THAPSDRAFT_22208 Aminotransferase class V domain-containing protein, Thalassiosira pseudonana

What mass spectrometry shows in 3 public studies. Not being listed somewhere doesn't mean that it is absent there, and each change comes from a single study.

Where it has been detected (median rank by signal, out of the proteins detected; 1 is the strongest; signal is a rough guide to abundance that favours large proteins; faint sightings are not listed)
- cultured cells	no. 1400 of 2700 (3 studies, 400 to 3300)

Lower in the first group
- high pCO2 low pH vs low pCO2 low pH [Thalassiosira pseudonana CCMP1335 cell cultures grown in pH-stat]: 1.9x (n=4)
- high pCO2 low pH vs low pCO2 high pH [Thalassiosira pseudonana CCMP1335 cell cultures grown in pH-stat]: 1.8x (n=4)